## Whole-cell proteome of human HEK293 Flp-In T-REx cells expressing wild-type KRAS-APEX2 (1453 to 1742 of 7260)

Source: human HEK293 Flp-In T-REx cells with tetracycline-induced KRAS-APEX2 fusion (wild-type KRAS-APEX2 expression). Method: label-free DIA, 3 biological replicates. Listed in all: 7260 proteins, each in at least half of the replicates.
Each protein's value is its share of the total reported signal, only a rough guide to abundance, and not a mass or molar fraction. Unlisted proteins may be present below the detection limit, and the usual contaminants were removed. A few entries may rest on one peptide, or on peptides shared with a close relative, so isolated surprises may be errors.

| rank | gene name | name | amount (ppm) |
| --- | --- | --- | --- |
| 1453 | UBE2Z | Ubiquitin-conjugating enzyme E2 Z | 91 |
| 1454 | CPSF7 | Cleavage and polyadenylation specificity factor subunit 7 | 91 |
| 1455 | SARS2 | Serine--tRNA ligase, mitochondrial | 91 |
| 1456 | TPD52 | Tumor protein D52 | 91 |
| 1457 | ABCB1 | ATP-dependent translocase ABCB1 | 91 |
| 1458 | LARP7 | La-related protein 7 | 91 |
| 1459 | VAPB | Vesicle-associated membrane protein-associated protein B/C | 91 |
| 1460 | SSR4 | Translocon-associated protein subunit delta | 91 |
| 1461 | PBK | Lymphokine-activated killer T-cell-originated protein kinase | 91 |
| 1462 | LAP3 | Cytosol aminopeptidase | 91 |
| 1463 | PDCL | Phosducin-like protein | 91 |
| 1464 | MAP2K2/MAP2K1 | Dual specificity mitogen-activated protein kinase kinase 2 | 91 |
| 1465 | SMAP | Small acidic protein | 91 |
| 1466 | GSTM3 | Glutathione S-transferase Mu 3 | 91 |
| 1467 | QKI | KH domain-containing RNA-binding protein QKI | 91 |
| 1468 | BAG6 | Large proline-rich protein BAG6 | 91 |
| 1469 | SRSF10 | Serine/arginine-rich splicing factor 10 | 90 |
| 1470 | ABCD3 | ATP-binding cassette sub-family D member 3 | 90 |
| 1471 | KMT2C | Histone-lysine N-methyltransferase 2C | 90 |
| 1472 | MTCH2 | Mitochondrial carrier homolog 2 | 90 |
| 1473 | EIF1/EIF1B | Eukaryotic translation initiation factor 1 | 90 |
| 1474 | SLC25A13 | Electrogenic aspartate/glutamate antiporter SLC25A13, mitochondrial | 90 |
| 1475 | COPS4 | COP9 signalosome complex subunit 4 | 90 |
| 1476 | RFC1 | Replication factor C subunit 1 | 90 |
| 1477 | PLAA | Phospholipase A-2-activating protein | 90 |
| 1478 | LSM12 | Protein LSM12 | 90 |
| 1479 | KCTD12/KCTD16 | BTB/POZ domain-containing protein KCTD12 | 90 |
| 1480 | MTAP | S-methyl-5'-thioadenosine phosphorylase | 90 |
| 1481 | USP10 | Ubiquitin carboxyl-terminal hydrolase 10 | 90 |
| 1482 | APEH | Acylamino-acid-releasing enzyme | 90 |
| 1483 | MRPL11 | Large ribosomal subunit protein uL11m | 89 |
| 1484 | HUWE1 | E3 ubiquitin-protein ligase HUWE1 | 89 |
| 1485 | PRPF6 | Pre-mRNA-processing factor 6 | 89 |
| 1486 | DCAF1 | DDB1- and CUL4-associated factor 1 | 89 |
| 1487 | ACOT1 | Acyl-coenzyme A thioesterase 1 | 89 |
| 1488 | CD63 | CD63 antigen | 89 |
| 1489 | TBL3 | Transducin beta-like protein 3 | 89 |
| 1490 | FTO | Alpha-ketoglutarate-dependent dioxygenase FTO | 89 |
| 1491 | BZW2 | eIF5-mimic protein 1 | 89 |
| 1492 | IKBKG | NF-kappa-B essential modulator | 89 |
| 1493 | PPIH | Peptidyl-prolyl cis-trans isomerase H | 89 |
| 1494 | CCDC12 | Coiled-coil domain-containing protein 12 | 89 |
| 1495 | KLC1 | Kinesin light chain 1 | 89 |
| 1496 | NOB1 | RNA-binding protein NOB1 | 88 |
| 1497 | SEC31A | Protein transport protein Sec31A | 88 |
| 1498 | CSRP2 | Cysteine and glycine-rich protein 2 | 88 |
| 1499 | ARL1 | ADP-ribosylation factor-like protein 1 | 88 |
| 1500 | DNM1 | Dynamin-1 | 88 |
| 1501 | CSNK2A2 | Casein kinase II subunit alpha' | 88 |
| 1502 | ATP5F1E/ATP5F1EP2 | ATP synthase F(1) complex subunit epsilon, mitochondrial | 88 |
| 1503 | HNRNPH2 | Heterogeneous nuclear ribonucleoprotein H2 | 88 |
| 1504 | HTRA2/HTRA3 | Serine protease HTRA2, mitochondrial | 88 |
| 1505 | SCIN | Scinderin | 88 |
| 1506 | SPAG9 | C-Jun-amino-terminal kinase-interacting protein 4 | 88 |
| 1507 | DDX39A | ATP-dependent RNA helicase DDX39A | 88 |
| 1508 | NIPSNAP1 | Protein NipSnap homolog 1 | 88 |
| 1509 | NDUFS8 | NADH dehydrogenase [ubiquinone] iron-sulfur protein 8, mitochondrial | 87 |
| 1510 | ARL6IP1 | ADP-ribosylation factor-like protein 6-interacting protein 1 | 87 |
| 1511 | STX12 | Syntaxin-12 | 87 |
| 1512 | SMU1 | WD40 repeat-containing protein SMU1 | 87 |
| 1513 | FDFT1 | Squalene synthase | 87 |
| 1514 | SEPTIN6/SEPTIN8/SEPTIN11 | Septin-6 | 87 |
| 1515 | WDR36 | WD repeat-containing protein 36 | 87 |
| 1516 | CDKN2A/CDKN2B | Cyclin-dependent kinase inhibitor 2A | 87 |
| 1517 | DYNLL2 | Dynein light chain 2, cytoplasmic | 87 |
| 1518 | ACTN1 | Alpha-actinin-1 | 87 |
| 1519 | CTBP1 | C-terminal-binding protein 1 | 87 |
| 1520 | PLPBP | Pyridoxal phosphate homeostasis protein | 87 |
| 1521 | TMED10 | Transmembrane emp24 domain-containing protein 10 | 87 |
| 1522 | COX7A2 | Cytochrome c oxidase subunit 7A2, mitochondrial | 87 |
| 1523 | PUS7 | Pseudouridylate synthase 7 homolog | 87 |
| 1524 | CDH2 | Cadherin-2 | 86 |
| 1525 | SCAF1 | Splicing factor, arginine/serine-rich 19 | 86 |
| 1526 | NUP205 | Nuclear pore complex protein Nup205 | 86 |
| 1527 | WDR12 | Ribosome biogenesis protein WDR12 | 86 |
| 1528 | BIRC6 | Dual E2 ubiquitin-conjugating enzyme/E3 ubiquitin-protein ligase BIRC6 | 86 |
| 1529 | UBE2S | Ubiquitin-conjugating enzyme E2 S | 86 |
| 1530 | ARGLU1 | Arginine and glutamate-rich protein 1 | 86 |
| 1531 | PACSIN2 | Protein kinase C and casein kinase substrate in neurons protein 2 | 86 |
| 1532 | NOP16 | Nucleolar protein 16 | 86 |
| 1533 | PBDC1 | Protein PBDC1 | 86 |
| 1534 | ESYT1 | Extended synaptotagmin-1 | 86 |
| 1535 | NDUFS2 | NADH dehydrogenase [ubiquinone] iron-sulfur protein 2, mitochondrial | 86 |
| 1536 | TXNRD1 | Thioredoxin reductase 1, cytoplasmic | 86 |
| 1537 | POLR2A | DNA-directed RNA polymerase II subunit RPB1 | 86 |
| 1538 | RCN2 | Reticulocalbin-2 | 86 |
| 1539 | MRPL14 | Large ribosomal subunit protein uL14m | 86 |
| 1540 | BCCIP | BRCA2 and CDKN1A-interacting protein | 86 |
| 1541 | HDAC1 | Histone deacetylase 1 | 86 |
| 1542 | ATP1B1 | Sodium/potassium-transporting ATPase subunit beta-1 | 86 |
| 1543 | CHMP2A | Charged multivesicular body protein 2a | 86 |
| 1544 | GNA11 | Guanine nucleotide-binding protein subunit alpha-11 | 86 |
| 1545 | TUBA8 | Tubulin alpha-8 chain | 86 |
| 1546 | DST | Dystonin | 86 |
| 1547 | AP1M1 | AP-1 complex subunit mu-1 | 86 |
| 1548 | BLTP2 | Bridge-like lipid transfer protein family member 2 | 85 |
| 1549 | EXOSC5 | Exosome complex component RRP46 | 85 |
| 1550 | IVD | Isovaleryl-CoA dehydrogenase, mitochondrial | 85 |
| 1551 | TSN | Translin | 85 |
| 1552 | ECI1 | Enoyl-CoA delta isomerase 1, mitochondrial | 85 |
| 1553 | DIS3 | Exosome complex exonuclease RRP44 | 85 |
| 1554 | SF3B4 | Splicing factor 3B subunit 4 | 85 |
| 1555 | SH3BGRL3 | SH3 domain-binding glutamic acid-rich-like protein 3 | 85 |
| 1556 | CISD1 | CDGSH iron-sulfur domain-containing protein 1 | 85 |
| 1557 | GYG1 | Glycogenin-1 | 85 |
| 1558 | SERF2 | Small EDRK-rich factor 2 | 85 |
| 1559 | ERI3 | ERI1 exoribonuclease 3 | 84 |
| 1560 | GFPT1 | Glutamine--fructose-6-phosphate aminotransferase [isomerizing] 1 | 84 |
| 1561 | LGALS3BP | Galectin-3-binding protein | 84 |
| 1562 | DHX8 | ATP-dependent RNA helicase DHX8 | 84 |
| 1563 | KDM4B | Lysine-specific demethylase 4B | 84 |
| 1564 | CHUK | Inhibitor of nuclear factor kappa-B kinase subunit alpha | 84 |
| 1565 | TAF15 | TATA-binding protein-associated factor 2N | 84 |
| 1566 | CLINT1 | Clathrin interactor 1 | 84 |
| 1567 | PLS1 | Plastin-1 | 84 |
| 1568 | RECQL5 | ATP-dependent DNA helicase Q5 | 84 |
| 1569 | COPS5 | COP9 signalosome complex subunit 5 | 84 |
| 1570 | RPF2 | Ribosome production factor 2 homolog | 84 |
| 1571 | EIF2B1 | Translation initiation factor eIF2B subunit alpha | 84 |
| 1572 | MRPL43 | Large ribosomal subunit protein mL43 | 84 |
| 1573 | RPS6KA3 | Ribosomal protein S6 kinase alpha-3 | 83 |
| 1574 | CHCHD3 | MICOS complex subunit MIC19 | 83 |
| 1575 | UHRF1 | E3 ubiquitin-protein ligase UHRF1 | 83 |
| 1576 | ARL6 | ADP-ribosylation factor-like protein 6 | 83 |
| 1577 | RFC4 | Replication factor C subunit 4 | 83 |
| 1578 | SCAMP2 | Secretory carrier-associated membrane protein 2 | 83 |
| 1579 | DDX23 | Probable ATP-dependent RNA helicase DDX23 | 83 |
| 1580 | KHDC4 | KH homology domain-containing protein 4 | 83 |
| 1581 | CLUH | Clustered mitochondria protein homolog | 83 |
| 1582 | DDX27 | Probable ATP-dependent RNA helicase DDX27 | 83 |
| 1583 | GNL2 | Nucleolar GTP-binding protein 2 | 83 |
| 1584 | NENF | Neudesin | 83 |
| 1585 | TMED2 | Transmembrane emp24 domain-containing protein 2 | 83 |
| 1586 | VPS4B | Vacuolar protein sorting-associated protein 4B | 83 |
| 1587 | HDHD5 | Haloacid dehalogenase-like hydrolase domain-containing 5 | 82 |
| 1588 | FAM162A | Protein FAM162A | 82 |
| 1589 | CHMP5 | Charged multivesicular body protein 5 | 82 |
| 1590 | FDXR | NADPH:adrenodoxin oxidoreductase, mitochondrial | 82 |
| 1591 | TRAPPC3 | Trafficking protein particle complex subunit 3 | 82 |
| 1592 | MESD | LRP chaperone MESD | 82 |
| 1593 | SMARCA2/SMARCA4 | SWI/SNF-related matrix-associated actin-dependent regulator of chromatin subfamily A member 2 | 82 |
| 1594 | IDI1 | Isopentenyl-diphosphate Delta-isomerase 1 | 82 |
| 1595 | MON2 | Protein MON2 homolog | 82 |
| 1596 | NDUFA2 | NADH dehydrogenase [ubiquinone] 1 alpha subcomplex subunit 2 | 82 |
| 1597 | SNCA | Alpha-synuclein | 82 |
| 1598 | TRIP13 | Pachytene checkpoint protein 2 homolog | 82 |
| 1599 | PRKAR2A | cAMP-dependent protein kinase type II-alpha regulatory subunit | 82 |
| 1600 | PGRMC2 | Membrane-associated progesterone receptor component 2 | 82 |
| 1601 | IRGQ | Immunity-related GTPase family Q protein | 82 |
| 1602 | CALD1 | Caldesmon | 82 |
| 1603 | NDUFB4 | NADH dehydrogenase [ubiquinone] 1 beta subcomplex subunit 4 | 82 |
| 1604 | CRYZ | Quinone oxidoreductase | 82 |
| 1605 | CEPT1 | Choline/ethanolaminephosphotransferase 1 | 82 |
| 1606 | DCTN3 | Dynactin subunit 3 | 81 |
| 1607 | DNAJB6/DNAJB2/DNAJB8 | DnaJ homolog subfamily B member 6 | 81 |
| 1608 | NHERF1 | Na(+)/H(+) exchange regulatory cofactor NHE-RF1 | 81 |
| 1609 | CFAP298 | Cilia- and flagella-associated protein 298 | 81 |
| 1610 | USP39 | Ubiquitin carboxyl-terminal hydrolase 39 | 81 |
| 1611 | NCOA5 | Nuclear receptor coactivator 5 | 81 |
| 1612 | CCDC6 | Coiled-coil domain-containing protein 6 | 81 |
| 1613 | AHCYL1 | S-adenosylhomocysteine hydrolase-like protein 1 | 81 |
| 1614 | PHPT1 | 14 kDa phosphohistidine phosphatase | 81 |
| 1615 | C1D | Nuclear nucleic acid-binding protein C1D | 81 |
| 1616 | PUM1 | Pumilio homolog 1 | 81 |
| 1617 | OSGEP | tRNA N6-adenosine threonylcarbamoyltransferase | 80 |
| 1618 | MRPL45 | Large ribosomal subunit protein mL45 | 80 |
| 1619 | FLOT2 | Flotillin-2 | 80 |
| 1620 | CDC123 | Translation initiation factor eIF2 assembly protein | 80 |
| 1621 | FLYWCH1/FLYWCH2 | FLYWCH-type zinc finger-containing protein 1 | 80 |
| 1622 | COLGALT1 | Procollagen galactosyltransferase 1 | 80 |
| 1623 | RO60 | RNA-binding protein RO60 | 80 |
| 1624 | CZIB | CXXC motif containing zinc binding protein | 80 |
| 1625 | CSTF3 | Cleavage stimulation factor subunit 3 | 80 |
| 1626 | EXOSC10 | Exosome complex component 10 | 80 |
| 1627 | ATPAF1 | ATP synthase mitochondrial F1 complex assembly factor 1 | 80 |
| 1628 | IK | Protein Red | 80 |
| 1629 | HSPA14 | Heat shock 70 kDa protein 14 | 80 |
| 1630 | GNB2 | Guanine nucleotide-binding protein G(I)/G(S)/G(T) subunit beta-2 | 80 |
| 1631 | FAM136A | Protein FAM136A | 79 |
| 1632 | GEMIN5 | Gem-associated protein 5 | 79 |
| 1633 | GAR1 | H/ACA ribonucleoprotein complex subunit 1 | 79 |
| 1634 | TM9SF4 | Transmembrane 9 superfamily member 4 | 79 |
| 1635 | DDRGK1 | DDRGK domain-containing protein 1 | 79 |
| 1636 | RAB5B | Ras-related protein Rab-5B | 79 |
| 1637 | MASTL | Serine/threonine-protein kinase greatwall | 79 |
| 1638 | AKR1E2 | 1,5-anhydro-D-fructose reductase | 79 |
| 1639 | COQ6 | Ubiquinone biosynthesis monooxygenase COQ6, mitochondrial | 79 |
| 1640 | PAM16 | Mitochondrial import inner membrane translocase subunit TIM16 | 79 |
| 1641 | MAGED2 | Melanoma-associated antigen D2 | 79 |
| 1642 | CHERP | Calcium homeostasis endoplasmic reticulum protein | 79 |
| 1643 | CTSC | Dipeptidyl peptidase 1 | 79 |
| 1644 | CYFIP1 | Cytoplasmic FMR1-interacting protein 1 | 79 |
| 1645 | PDLIM5 | PDZ and LIM domain protein 5 | 79 |
| 1646 | LASP1 | LIM and SH3 domain protein 1 | 79 |
| 1647 | SLC25A12 | Electrogenic aspartate/glutamate antiporter SLC25A12, mitochondrial | 79 |
| 1648 | PYGB/PYGM | Glycogen phosphorylase, brain form | 78 |
| 1649 | UQCR10 | Cytochrome b-c1 complex subunit 9 | 78 |
| 1650 | MAP7D3 | MAP7 domain-containing protein 3 | 78 |
| 1651 | PNPT1 | Polyribonucleotide nucleotidyltransferase 1, mitochondrial | 78 |
| 1652 | PRKAR1A | cAMP-dependent protein kinase type I-alpha regulatory subunit | 78 |
| 1653 | ARHGEF1 | Rho guanine nucleotide exchange factor 1 | 78 |
| 1654 | ALDH5A1 | Succinate-semialdehyde dehydrogenase, mitochondrial | 78 |
| 1655 | S100A13 | Protein S100-A13 | 78 |
| 1656 | ACADSB | Short/branched chain specific acyl-CoA dehydrogenase, mitochondrial | 78 |
| 1657 | GYS1 | Glycogen [starch] synthase, muscle | 78 |
| 1658 | LIMA1 | LIM domain and actin-binding protein 1 | 78 |
| 1659 | CSTF1 | Cleavage stimulation factor subunit 1 | 78 |
| 1660 | CRK | Adapter molecule crk | 78 |
| 1661 | ATAD1 | Outer mitochondrial transmembrane helix translocase | 78 |
| 1662 | MCMBP | Mini-chromosome maintenance complex-binding protein | 78 |
| 1663 | COPS7A | COP9 signalosome complex subunit 7a | 78 |
| 1664 | TARS2 | Threonine--tRNA ligase, mitochondrial | 78 |
| 1665 | AMPD2 | AMP deaminase 2 | 78 |
| 1666 | DROSHA | Ribonuclease 3 | 78 |
| 1667 | PUM3 | Pumilio homolog 3 | 78 |
| 1668 | DDX54 | ATP-dependent RNA helicase DDX54 | 78 |
| 1669 | MRPL9 | Large ribosomal subunit protein bL9m | 78 |
| 1670 | NCBP1 | Nuclear cap-binding protein subunit 1 | 77 |
| 1671 | PPIE | Peptidyl-prolyl cis-trans isomerase E | 77 |
| 1672 | OXA1L | Mitochondrial inner membrane protein OXA1L | 77 |
| 1673 | PDCD2L | Programmed cell death protein 2-like | 77 |
| 1674 | TK1 | Thymidine kinase, cytosolic | 77 |
| 1675 | WRNIP1 | ATPase WRNIP1 | 77 |
| 1676 | PHF6 | PHD finger protein 6 | 77 |
| 1677 | NCKAP1 | Nck-associated protein 1 | 77 |
| 1678 | DDX50 | ATP-dependent RNA helicase DDX50 | 77 |
| 1679 | PEF1 | Peflin | 77 |
| 1680 | KPNA1 | Importin subunit alpha-5 | 77 |
| 1681 | ITPA | Inosine triphosphate pyrophosphatase | 77 |
| 1682 | ARL2 | ADP-ribosylation factor-like protein 2 | 77 |
| 1683 | NEMF | Ribosome quality control complex subunit NEMF | 77 |
| 1684 | TMOD3 | Tropomodulin-3 | 76 |
| 1685 | PPP4C | Serine/threonine-protein phosphatase 4 catalytic subunit | 76 |
| 1686 | OGA | Protein O-GlcNAcase | 76 |
| 1687 | DNAAF5 | Dynein axonemal assembly factor 5 | 76 |
| 1688 | NUF2 | Kinetochore protein Nuf2 | 76 |
| 1689 | HTATSF1 | 17S U2 SnRNP complex component HTATSF1 | 76 |
| 1690 | POLR1C | DNA-directed RNA polymerases I and III subunit RPAC1 | 76 |
| 1691 | PUS1 | Pseudouridylate synthase 1 homolog | 76 |
| 1692 | NUP214 | Nuclear pore complex protein Nup214 | 76 |
| 1693 | DBNL | Drebrin-like protein | 76 |
| 1694 | SEC24A | Protein transport protein Sec24A | 76 |
| 1695 | MRPS28 | Small ribosomal subunit protein bS1m | 76 |
| 1696 | LRRC40 | Leucine-rich repeat-containing protein 40 | 76 |
| 1697 | CHRAC1 | Chromatin accessibility complex protein 1 | 76 |
| 1698 | FTSJ3 | pre-rRNA 2'-O-ribose RNA methyltransferase FTSJ3 | 76 |
| 1699 | METAP1 | Methionine aminopeptidase 1 | 76 |
| 1700 | IMP4 | U3 small nucleolar ribonucleoprotein protein IMP4 | 76 |
| 1701 | CHLSN | Protein cholesin | 75 |
| 1702 | CHTOP | Chromatin target of PRMT1 protein | 75 |
| 1703 | TIPRL | TIP41-like protein | 75 |
| 1704 | SH3GLB2 | Endophilin-B2 | 75 |
| 1705 | POLR2C | DNA-directed RNA polymerase II subunit RPB3 | 75 |
| 1706 | AK3 | GTP:AMP phosphotransferase AK3, mitochondrial | 75 |
| 1707 | C1orf167 | Uncharacterized protein C1orf167 | 75 |
| 1708 | SAMM50 | Sorting and assembly machinery component 50 homolog | 75 |
| 1709 | SART3 | Spliceosome associated factor 3, U4/U6 recycling protein | 75 |
| 1710 | SLC12A2 | Solute carrier family 12 member 2 | 75 |
| 1711 | MIX23 | Protein MIX23 | 75 |
| 1712 | DHX38 | Pre-mRNA-splicing factor ATP-dependent RNA helicase PRP16 | 75 |
| 1713 | MRPS2 | Small ribosomal subunit protein uS2m | 75 |
| 1714 | DPM1 | Dolichol-phosphate mannosyltransferase subunit 1 | 75 |
| 1715 | SYPL1 | Synaptophysin-like protein 1 | 75 |
| 1716 | CHAF1B | Chromatin assembly factor 1 subunit B | 75 |
| 1717 | SCARB2 | Lysosome membrane protein 2 | 75 |
| 1718 | RRP9 | U3 small nucleolar RNA-interacting protein 2 | 75 |
| 1719 | CD151 | CD151 antigen | 75 |
| 1720 | SLK | STE20-like serine/threonine-protein kinase | 75 |
| 1721 | PRKAG1/PRKAG2 | 5'-AMP-activated protein kinase subunit gamma-1 | 75 |
| 1722 | PPID | Peptidyl-prolyl cis-trans isomerase D | 74 |
| 1723 | OCLN | Occludin | 74 |
| 1724 | PLRG1 | Pleiotropic regulator 1 | 74 |
| 1725 | FXR1 | RNA-binding protein FXR1 | 74 |
| 1726 | MYEF2 | Myelin expression factor 2 | 74 |
| 1727 | ANAPC1 | Anaphase-promoting complex subunit 1 | 74 |
| 1728 | RAB2A/RAB2B | Ras-related protein Rab-2A | 74 |
| 1729 | CSNK1A1/CSNK1A1L | Casein kinase I isoform alpha | 74 |
| 1730 | MRPL17 | Large ribosomal subunit protein bL17m | 74 |
| 1731 | MANF | Mesencephalic astrocyte-derived neurotrophic factor | 74 |
| 1732 | COASY | Bifunctional coenzyme A synthase | 74 |
| 1733 | DDX47 | Probable ATP-dependent RNA helicase DDX47 | 74 |
| 1734 | PAK2 | Serine/threonine-protein kinase PAK 2 | 74 |
| 1735 | CUTC | Copper homeostasis protein cutC homolog | 74 |
| 1736 | MRPS6 | Small ribosomal subunit protein bS6m | 74 |
| 1737 | TLE1/TLE2/TLE3/… | Transducin-like enhancer protein 1 | 74 |
| 1738 | USP24 | Ubiquitin carboxyl-terminal hydrolase 24 | 74 |
| 1739 | UGP2 | UTP--glucose-1-phosphate uridylyltransferase | 74 |
| 1740 | UBTF | Nucleolar transcription factor 1 | 73 |
| 1741 | TRMT10C | tRNA methyltransferase 10 homolog C | 73 |
| 1742 | OTULIN | Ubiquitin thioesterase otulin | 73 |